**Small molecules in raw green cabbage (Brassica oleracea) by LC-MS/MS**

Raw green cabbage leaves were extracted with ethanol and analysed by reversed-phase liquid chromatography with tandem mass spectrometry in positive ion mode. Compounds were named by matching fragment spectra against public spectral libraries. Cabbage belongs to the mustard family, whose members store sulfur-containing glucosinolates and sinapic acid esters.

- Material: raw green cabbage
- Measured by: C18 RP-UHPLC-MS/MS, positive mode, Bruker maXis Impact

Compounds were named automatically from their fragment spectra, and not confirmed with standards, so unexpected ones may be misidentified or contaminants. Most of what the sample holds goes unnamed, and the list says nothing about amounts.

- Indolylmethyl glucosinolate
- Sinapic acid
- Sinapine
- Tryptophan

Indolylmethyl glucosinolate (glucobrassicin) is a characteristic Brassica defence compound that yields indole products when the tissue is damaged. Sinapine, the choline ester of sinapic acid, is another hallmark of the mustard family.